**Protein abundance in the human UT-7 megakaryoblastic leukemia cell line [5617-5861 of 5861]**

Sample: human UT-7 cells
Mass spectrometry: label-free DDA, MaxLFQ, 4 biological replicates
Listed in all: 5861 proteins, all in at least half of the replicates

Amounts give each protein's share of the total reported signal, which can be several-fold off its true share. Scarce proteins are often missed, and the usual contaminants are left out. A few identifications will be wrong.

| rank | symbol | name | amount (ppm) | found in |
| --- | --- | --- | --- | --- |
| 5617 | KYNU | Kynureninase | 2.8 | 4/4 |
| 5618 | TMED8 | Protein TMED8 | 2.8 | 2/4 |
| 5619 | SLC30A1 | Proton-coupled zinc antiporter SLC30A1 | 2.7 | 2/4 |
| 5620 | ELF2 | ETS-related transcription factor Elf-2 | 2.7 | 2/4 |
| 5621 | MEFV | Pyrin | 2.7 | 2/4 |
| 5622 | ADARB1 | Double-stranded RNA-specific editase 1 | 2.7 | 2/4 |
| 5623 | MALSU1 | Mitochondrial assembly of ribosomal large subunit protein 1 | 2.7 | 2/4 |
| 5624 | GRAMD4 | GRAM domain-containing protein 4 | 2.7 | 3/4 |
| 5625 | AVEN | Cell death regulator Aven | 2.7 | 2/4 |
| 5626 | WDR7 | WD repeat-containing protein 7 | 2.7 | 3/4 |
| 5627 | SMIM24 | Small integral membrane protein 24 | 2.7 | 2/4 |
| 5628 | NABP2 | SOSS complex subunit B1 | 2.7 | 2/4 |
| 5629 | ANKRD39 | Ankyrin repeat domain-containing protein 39 | 2.6 | 3/4 |
| 5630 | CHST12 | Carbohydrate sulfotransferase 12 | 2.6 | 2/4 |
| 5631 | ARHGAP9 | Rho GTPase-activating protein 9 | 2.6 | 2/4 |
| 5632 | ZBTB14 | Zinc finger and BTB domain-containing protein 14 | 2.6 | 3/4 |
| 5633 | MSL2 | E3 ubiquitin-protein ligase MSL2 | 2.6 | 2/4 |
| 5634 | BEND3 | BEN domain-containing protein 3 | 2.6 | 4/4 |
| 5635 | FOCAD | Focadhesin | 2.6 | 2/4 |
| 5636 | DOCK10 | Dedicator of cytokinesis protein 10 | 2.6 | 2/4 |
| 5637 | ANKRD46 | Ankyrin repeat domain-containing protein 46 | 2.5 | 3/4 |
| 5638 | DENND3 | DENN domain-containing protein 3 | 2.5 | 4/4 |
| 5639 | SRR | Serine racemase | 2.5 | 4/4 |
| 5640 | TARS3 | Threonine--tRNA ligase 2, cytoplasmic | 2.5 | 4/4 |
| 5641 | ZNF618 | Zinc finger protein 618 | 2.5 | 2/4 |
| 5642 | PIK3R2 | Phosphatidylinositol 3-kinase regulatory subunit beta | 2.5 | 2/4 |
| 5643 | RMI1 | RecQ-mediated genome instability protein 1 | 2.5 | 3/4 |
| 5644 | SIRT3 | NAD-dependent protein deacetylase sirtuin-3, mitochondrial | 2.5 | 4/4 |
| 5645 | AHSP | Alpha-hemoglobin-stabilizing protein | 2.5 | 2/4 |
| 5646 | SLC17A5 | Sialin | 2.5 | 3/4 |
| 5647 | ALKBH8 | tRNA (carboxymethyluridine(34)-5-O)-methyltransferase ALKBH8 | 2.5 | 3/4 |
| 5648 | CNOT6 | CCR4-NOT transcription complex subunit 6 | 2.4 | 4/4 |
| 5649 | ZZZ3 | ZZ-type zinc finger-containing protein 3 | 2.4 | 3/4 |
| 5650 | ANAPC13 | Anaphase-promoting complex subunit 13 | 2.4 | 4/4 |
| 5651 | TWSG1 | Twisted gastrulation protein homolog 1 | 2.4 | 2/4 |
| 5652 | CLGN | Calmegin | 2.4 | 2/4 |
| 5653 | CDIN1 | CDAN1-interacting nuclease 1 | 2.4 | 2/4 |
| 5654 | MSL3 | MSL complex subunit 3 | 2.4 | 3/4 |
| 5655 | GLI2 | Zinc finger protein GLI2 | 2.4 | 2/4 |
| 5656 | PDK1 | [Pyruvate dehydrogenase (acetyl-transferring)] kinase isozyme 1, mitochondrial | 2.4 | 4/4 |
| 5657 | GGCX | Vitamin K-dependent gamma-carboxylase | 2.4 | 3/4 |
| 5658 | ZBTB9 | Zinc finger and BTB domain-containing protein 9 | 2.4 | 2/4 |
| 5659 | CST7 | Cystatin-F | 2.4 | 2/4 |
| 5660 | SSX2IP | Afadin- and alpha-actinin-binding protein | 2.4 | 2/4 |
| 5661 | SPRYD7 | SPRY domain-containing protein 7 | 2.3 | 2/4 |
| 5662 | ESAM | Endothelial cell-selective adhesion molecule | 2.3 | 2/4 |
| 5663 | POT1 | Protection of telomeres protein 1 | 2.3 | 4/4 |
| 5664 | TXNL4B | Thioredoxin-like protein 4B | 2.3 | 2/4 |
| 5665 | NOCT | Nocturnin | 2.3 | 2/4 |
| 5666 | SLC38A10 | Solute carrier family 38 member 10 | 2.3 | 2/4 |
| 5667 | SELENOK | Selenoprotein K | 2.3 | 2/4 |
| 5668 | LRR1 | Leucine-rich repeat protein 1 | 2.3 | 4/4 |
| 5669 | NCOA2 | Nuclear receptor coactivator 2 | 2.3 | 2/4 |
| 5670 | RNF149 | E3 ubiquitin-protein ligase RNF149 | 2.2 | 3/4 |
| 5671 | TRMU | Mitochondrial tRNA-specific 2-thiouridylase 1 | 2.2 | 2/4 |
| 5672 | LAT2 | Linker for activation of T-cells family member 2 | 2.2 | 2/4 |
| 5673 | HIGD1A | HIG1 domain family member 1A, mitochondrial | 2.2 | 2/4 |
| 5674 | CRYBG1 | Beta/gamma crystallin domain-containing protein 1 | 2.2 | 4/4 |
| 5675 | TCP11L1 | T-complex protein 11-like protein 1 | 2.2 | 2/4 |
| 5676 | TPRN | Taperin | 2.2 | 3/4 |
| 5677 | PPIC | Peptidyl-prolyl cis-trans isomerase C | 2.2 | 3/4 |
| 5678 | CHST11 | Carbohydrate sulfotransferase 11 | 2.2 | 2/4 |
| 5679 | SLC35F6 | Solute carrier family 35 member F6 | 2.2 | 2/4 |
| 5680 | ACY1 | Aminoacylase-1 | 2.2 | 3/4 |
| 5681 | NAV3 | Neuron navigator 3 | 2.2 | 3/4 |
| 5682 | PAN2 | PAN2-PAN3 deadenylation complex catalytic subunit PAN2 | 2.2 | 2/4 |
| 5683 | SLC30A9 | Proton-coupled zinc antiporter SLC30A9, mitochondrial | 2.2 | 2/4 |
| 5684 | GPN3 | GPN-loop GTPase 3 | 2.1 | 2/4 |
| 5685 | KPTN | KICSTOR complex protein kaptin | 2.1 | 4/4 |
| 5686 | MMS22L | Protein MMS22-like | 2.1 | 2/4 |
| 5687 | MAP2K5 | Dual specificity mitogen-activated protein kinase kinase 5 | 2.1 | 2/4 |
| 5688 | MTMR2 | Phosphatidylinositol-3,5-bisphosphate 3-phosphatase MTMR2 | 2.1 | 3/4 |
| 5689 | PNPLA2 | Patatin-like phospholipase domain-containing protein 2 | 2.1 | 3/4 |
| 5690 | KRIT1 | Krev interaction trapped protein 1 | 2.1 | 2/4 |
| 5691 | SNX8 | Sorting nexin-8 | 2.1 | 2/4 |
| 5692 | GLCE | D-glucuronyl C5-epimerase | 2.1 | 2/4 |
| 5693 | ATF6B | Cyclic AMP-dependent transcription factor ATF-6 beta | 2.1 | 2/4 |
| 5694 | MACIR | Macrophage immunometabolism regulator | 2.1 | 2/4 |
| 5695 | OSGEPL1 | tRNA N6-adenosine threonylcarbamoyltransferase, mitochondrial | 2.1 | 3/4 |
| 5696 | DYSF | Dysferlin | 2.1 | 2/4 |
| 5697 | DFFB | DNA fragmentation factor subunit beta | 2.1 | 4/4 |
| 5698 | ING3 | Inhibitor of growth protein 3 | 2.1 | 2/4 |
| 5699 | MND1 | Meiotic nuclear division protein 1 homolog | 2 | 2/4 |
| 5700 | MYOF | Myoferlin | 2 | 2/4 |
| 5701 | RNF31 | E3 ubiquitin-protein ligase RNF31 | 2 | 2/4 |
| 5702 | PDE4DIP | Myomegalin | 2 | 2/4 |
| 5703 | DCAF5 | DDB1- and CUL4-associated factor 5 | 2 | 2/4 |
| 5704 | CYBA | Cytochrome b-245 light chain | 2 | 2/4 |
| 5705 | CLN5 | Bis(monoacylglycero)phosphate synthase CLN5 | 2 | 3/4 |
| 5706 | LYRM2 | LYR motif-containing protein 2 | 2 | 3/4 |
| 5707 | UBXN10 | UBX domain-containing protein 10 | 2 | 2/4 |
| 5708 | MED30 | Mediator of RNA polymerase II transcription subunit 30 | 1.9 | 2/4 |
| 5709 | PPP1R13B | Apoptosis-stimulating of p53 protein 1 | 1.9 | 2/4 |
| 5710 | WRAP73 | WD repeat-containing protein WRAP73 | 1.9 | 2/4 |
| 5711 | ABI2 | Abl interactor 2 | 1.9 | 2/4 |
| 5712 | CDH13 | Cadherin-13 | 1.9 | 2/4 |
| 5713 | MYBL2 | Myb-related protein B | 1.9 | 2/4 |
| 5714 | SH3BGRL2 | SH3 domain-binding glutamic acid-rich-like protein 2 | 1.9 | 2/4 |
| 5715 | PAK1 | Serine/threonine-protein kinase PAK 1 | 1.9 | 3/4 |
| 5716 | BIN3 | Bridging integrator 3 | 1.9 | 2/4 |
| 5717 | CYP4F22 | Ultra-long-chain fatty acid omega-hydroxylase | 1.9 | 2/4 |
| 5718 | HSF2 | Heat shock factor protein 2 | 1.9 | 4/4 |
| 5719 | TBC1D7 | TBC1 domain family member 7 | 1.9 | 2/4 |
| 5720 | COMMD7 | COMM domain-containing protein 7 | 1.9 | 2/4 |
| 5721 | NOL12 | Nucleolar protein 12 | 1.9 | 2/4 |
| 5722 | ARHGEF12 | Rho guanine nucleotide exchange factor 12 | 1.9 | 2/4 |
| 5723 | AIRIM | AFG2-interacting ribosome maturation factor | 1.9 | 2/4 |
| 5724 | AP5Z1 | AP-5 complex subunit zeta-1 | 1.9 | 2/4 |
| 5725 | LAMP5 | Lysosome-associated membrane glycoprotein 5 | 1.9 | 2/4 |
| 5726 | BCAR1 | Breast cancer anti-estrogen resistance protein 1 | 1.9 | 2/4 |
| 5727 | GRPEL2 | GrpE protein homolog 2, mitochondrial | 1.8 | 2/4 |
| 5728 | TTF1 | Transcription termination factor 1 | 1.8 | 3/4 |
| 5729 | CYFIP2 | Cytoplasmic FMR1-interacting protein 2 | 1.8 | 3/4 |
| 5730 | ENGASE | Cytosolic endo-beta-N-acetylglucosaminidase | 1.8 | 2/4 |
| 5731 | KALRN | Kalirin | 1.8 | 2/4 |
| 5732 | ITPRID2 | Protein ITPRID2 | 1.8 | 2/4 |
| 5733 | MAD2L2 | Mitotic spindle assembly checkpoint protein MAD2B | 1.8 | 2/4 |
| 5734 | CSNK1E | Casein kinase I isoform epsilon | 1.8 | 2/4 |
| 5735 | MANBA | Beta-mannosidase | 1.8 | 2/4 |
| 5736 | FBXO11 | F-box only protein 11 | 1.8 | 2/4 |
| 5737 | SORBS1 | Sorbin and SH3 domain-containing protein 1 | 1.8 | 2/4 |
| 5738 | SKI | Ski oncogene | 1.8 | 2/4 |
| 5739 | DPYD | Dihydropyrimidine dehydrogenase [NADP(+)] | 1.7 | 2/4 |
| 5740 | CLDND1 | Claudin domain-containing protein 1 | 1.7 | 2/4 |
| 5741 | TMEM87B | Transmembrane protein 87B | 1.7 | 2/4 |
| 5742 | FBXW2 | F-box/WD repeat-containing protein 2 | 1.7 | 2/4 |
| 5743 | SUPT7L | STAGA complex 65 subunit gamma | 1.7 | 2/4 |
| 5744 | SLC20A2 | Sodium-dependent phosphate transporter 2 | 1.7 | 2/4 |
| 5745 | CTBS | Di-N-acetylchitobiase | 1.7 | 2/4 |
| 5746 | PKN2 | Serine/threonine-protein kinase N2 | 1.7 | 2/4 |
| 5747 | IKZF2 | Zinc finger protein Helios | 1.7 | 2/4 |
| 5748 | ZNRF2 | E3 ubiquitin-protein ligase ZNRF2 | 1.7 | 2/4 |
| 5749 | ST6GAL1 | Beta-galactoside alpha-2,6-sialyltransferase 1 | 1.7 | 3/4 |
| 5750 | LSM5 | U6 snRNA-associated Sm-like protein LSm5 | 1.7 | 2/4 |
| 5751 | FOXRED2 | FAD-dependent oxidoreductase domain-containing protein 2 | 1.7 | 2/4 |
| 5752 | HACL1 | 2-hydroxyacyl-CoA lyase 1 | 1.6 | 2/4 |
| 5753 | MUL1 | Mitochondrial ubiquitin ligase activator of NFKB 1 | 1.6 | 2/4 |
| 5754 | LONP2 | Lon protease homolog 2, peroxisomal | 1.6 | 3/4 |
| 5755 | SNX30 | Sorting nexin-30 | 1.6 | 2/4 |
| 5756 | NTHL1 | Endonuclease III-like protein 1 | 1.6 | 2/4 |
| 5757 | KAT5 | Histone acetyltransferase KAT5 | 1.6 | 2/4 |
| 5758 | SCARF1 | Scavenger receptor class F member 1 | 1.6 | 2/4 |
| 5759 | SCLT1 | Sodium channel and clathrin linker 1 | 1.6 | 2/4 |
| 5760 | SIGLEC5 | Sialic acid-binding Ig-like lectin 5 | 1.6 | 2/4 |
| 5761 | TIMP3 | Metalloproteinase inhibitor 3 | 1.6 | 2/4 |
| 5762 | METTL17 | Ribosome assembly protein METTL17, mitochondrial | 1.6 | 2/4 |
| 5763 | TMEM106B | Transmembrane protein 106B | 1.6 | 2/4 |
| 5764 | SREK1IP1 | Protein SREK1IP1 | 1.6 | 2/4 |
| 5765 | STRADA | STE20-related kinase adapter protein alpha | 1.6 | 2/4 |
| 5766 | IQGAP3 | Ras GTPase-activating-like protein IQGAP3 | 1.6 | 2/4 |
| 5767 | ARHGAP11A | Rho GTPase-activating protein 11A | 1.6 | 2/4 |
| 5768 | STARD3NL | STARD3 N-terminal-like protein | 1.6 | 2/4 |
| 5769 | MRTFB | Myocardin-related transcription factor B | 1.6 | 2/4 |
| 5770 | PGPEP1 | Pyroglutamyl-peptidase 1 | 1.6 | 2/4 |
| 5771 | CCM2 | Cerebral cavernous malformations 2 protein | 1.6 | 3/4 |
| 5772 | PACC1 | Proton-activated chloride channel | 1.6 | 2/4 |
| 5773 | WDR73 | Integrator complex assembly factor WDR73 | 1.6 | 2/4 |
| 5774 | IRS2 | Insulin receptor substrate 2 | 1.5 | 3/4 |
| 5775 | SIK3 | Serine/threonine-protein kinase SIK3 | 1.5 | 2/4 |
| 5776 | SUDS3 | Sin3 histone deacetylase corepressor complex component SDS3 | 1.5 | 2/4 |
| 5777 | NR3C1 | Glucocorticoid receptor | 1.5 | 3/4 |
| 5778 | ERICH1 | Glutamate-rich protein 1 | 1.5 | 2/4 |
| 5779 | BORCS8 | BLOC-1-related complex subunit 8 | 1.5 | 2/4 |
| 5780 | NAA80 | N-alpha-acetyltransferase 80 | 1.5 | 2/4 |
| 5781 | PPCDC | Phosphopantothenoylcysteine decarboxylase | 1.5 | 2/4 |
| 5782 | GPR108 | Protein GPR108 | 1.5 | 2/4 |
| 5783 | MAP1A | Microtubule-associated protein 1A | 1.4 | 4/4 |
| 5784 | CHM | Rab proteins geranylgeranyltransferase component A 1 | 1.4 | 2/4 |
| 5785 | NLRX1 | NLR family member X1 | 1.4 | 2/4 |
| 5786 | MED31 | Mediator of RNA polymerase II transcription subunit 31 | 1.4 | 2/4 |
| 5787 | SDHAF2 | Succinate dehydrogenase assembly factor 2, mitochondrial | 1.4 | 2/4 |
| 5788 | FBXL20 | F-box/LRR-repeat protein 20 | 1.4 | 2/4 |
| 5789 | PEX6 | Peroxisomal ATPase PEX6 | 1.4 | 2/4 |
| 5790 | MAPK7 | Mitogen-activated protein kinase 7 | 1.4 | 2/4 |
| 5791 | TXNIP | Thioredoxin-interacting protein | 1.4 | 2/4 |
| 5792 | RPP21 | Ribonuclease P protein subunit p21 | 1.4 | 2/4 |
| 5793 | RAC3 | Ras-related C3 botulinum toxin substrate 3 | 1.4 | 2/4 |
| 5794 | NDOR1 | NADPH-dependent diflavin oxidoreductase 1 | 1.4 | 2/4 |
| 5795 | VANGL1 | Vang-like protein 1 | 1.4 | 2/4 |
| 5796 | TAPT1 | Transmembrane anterior posterior transformation protein 1 homolog | 1.4 | 2/4 |
| 5797 | RDH10 | Retinol dehydrogenase 10 | 1.4 | 2/4 |
| 5798 | ABITRAM | Protein Abitram | 1.4 | 2/4 |
| 5799 | SKA2 | Spindle and kinetochore-associated protein 2 | 1.4 | 2/4 |
| 5800 | ISG20 | Interferon-stimulated gene 20 kDa protein | 1.3 | 2/4 |
| 5801 | RETREG2 | Reticulophagy regulator 2 | 1.3 | 2/4 |
| 5802 | RIN3 | Ras and Rab interactor 3 | 1.3 | 2/4 |
| 5803 | TRAPPC6A | Trafficking protein particle complex subunit 6A | 1.3 | 3/4 |
| 5804 | PRR3 | Proline-rich protein 3 | 1.3 | 2/4 |
| 5805 | MAML1 | Mastermind-like protein 1 | 1.3 | 2/4 |
| 5806 | DERL2 | Derlin-2 | 1.3 | 2/4 |
| 5807 | EDRF1 | Erythroid differentiation-related factor 1 | 1.3 | 2/4 |
| 5808 | TNS1 | Tensin-1 | 1.3 | 2/4 |
| 5809 | LHPP | Phospholysine phosphohistidine inorganic pyrophosphate phosphatase | 1.3 | 2/4 |
| 5810 | FAM177A1 | Protein FAM177A1 | 1.3 | 2/4 |
| 5811 | TMEM223 | Transmembrane protein 223 | 1.3 | 2/4 |
| 5812 | ALCAM | CD166 antigen | 1.3 | 2/4 |
| 5813 | ZBTB33 | Transcriptional regulator Kaiso | 1.3 | 2/4 |
| 5814 | MCL1 | Induced myeloid leukemia cell differentiation protein Mcl-1 | 1.2 | 2/4 |
| 5815 | TASOR2 | Protein TASOR 2 | 1.2 | 2/4 |
| 5816 | SMCR8 | Guanine nucleotide exchange protein SMCR8 | 1.2 | 2/4 |
| 5817 | USP6NL | USP6 N-terminal-like protein | 1.2 | 2/4 |
| 5818 | EDARADD | Ectodysplasin-A receptor-associated adapter protein | 1.2 | 2/4 |
| 5819 | ICE2 | Little elongation complex subunit 2 | 1.2 | 2/4 |
| 5820 | DENND1C | DENN domain-containing protein 1C | 1.2 | 2/4 |
| 5821 | PTAR1 | Protein prenyltransferase alpha subunit repeat-containing protein 1 | 1.2 | 2/4 |
| 5822 | TRIO | Triple functional domain protein | 1.2 | 2/4 |
| 5823 | ARNT | Aryl hydrocarbon receptor nuclear translocator | 1.2 | 2/4 |
| 5824 | KBTBD4 | Kelch repeat and BTB domain-containing protein 4 | 1.2 | 2/4 |
| 5825 | GAA | Lysosomal alpha-glucosidase | 1.2 | 2/4 |
| 5826 | LIN54 | Protein lin-54 homolog | 1.2 | 2/4 |
| 5827 | RNF34 | E3 ubiquitin-protein ligase RNF34 | 1.2 | 2/4 |
| 5828 | QSOX1 | Sulfhydryl oxidase 1 | 1.2 | 2/4 |
| 5829 | TSEN15 | tRNA-splicing endonuclease subunit Sen15 | 1.2 | 2/4 |
| 5830 | ZNF511 | Zinc finger protein 511 | 1.2 | 2/4 |
| 5831 | TNFAIP2 | Tumor necrosis factor alpha-induced protein 2 | 1.1 | 2/4 |
| 5832 | DNAJB4 | DnaJ homolog subfamily B member 4 | 1.1 | 2/4 |
| 5833 | TUBGCP5 | Gamma-tubulin complex component 5 | 1.1 | 2/4 |
| 5834 | SMIM8 | Small integral membrane protein 8 | 1.1 | 2/4 |
| 5835 | NR2C2 | Nuclear receptor subfamily 2 group C member 2 | 1.1 | 2/4 |
| 5836 | GPR89B/GPR89A | Golgi pH regulator B | 1.1 | 2/4 |
| 5837 | ZCCHC7 | Zinc finger CCHC domain-containing protein 7 | 1.1 | 2/4 |
| 5838 | RINL | Ras and Rab interactor-like protein | 1.1 | 2/4 |
| 5839 | WWOX | WW domain-containing oxidoreductase | 1 | 2/4 |
| 5840 | FBRSL1 | Fibrosin-1-like protein | 1 | 2/4 |
| 5841 | UPRT | Uracil phosphoribosyltransferase homolog | 1 | 2/4 |
| 5842 | GNPDA2 | Glucosamine-6-phosphate deaminase 2 | 1 | 2/4 |
| 5843 | ZNF444 | Zinc finger protein 444 | 1 | 2/4 |
| 5844 | EOGT | EGF domain-specific O-linked N-acetylglucosamine transferase | 0.99 | 2/4 |
| 5845 | CNST | Consortin | 0.97 | 2/4 |
| 5846 | TRAPPC2/TRAPPC2B | Trafficking protein particle complex subunit 2 | 0.95 | 2/4 |
| 5847 | PEDS1 | Plasmanylethanolamine desaturase 1 | 0.95 | 2/4 |
| 5848 | CDC25C | M-phase inducer phosphatase 3 | 0.94 | 2/4 |
| 5849 | FYB1 | FYN-binding protein 1 | 0.86 | 2/4 |
| 5850 | ATRN | Attractin | 0.86 | 2/4 |
| 5851 | B4GALT1 | Beta-1,4-galactosyltransferase 1 | 0.85 | 2/4 |
| 5852 | F8A1 | 40-kDa huntingtin-associated protein | 0.84 | 2/4 |
| 5853 | MTFR2 | Mitochondrial fission regulator 2 | 0.81 | 2/4 |
| 5854 | MAP3K21 | Mitogen-activated protein kinase kinase kinase 21 | 0.8 | 2/4 |
| 5855 | CENPP | Centromere protein P | 0.8 | 2/4 |
| 5856 | ARL5B | ADP-ribosylation factor-like protein 5B | 0.8 | 2/4 |
| 5857 | HEMK2 | Methyltransferase HEMK2 | 0.77 | 2/4 |
| 5858 | ASRGL1 | Isoaspartyl peptidase/L-asparaginase | 0.76 | 2/4 |
| 5859 | ITFG1 | T-cell immunomodulatory protein | 0.74 | 2/4 |
| 5860 | TMEM120B | Transmembrane protein 120B | 0.7 | 2/4 |
| 5861 | TCAF1 | TRPM8 channel-associated factor 1 | 0.5 | 2/4 |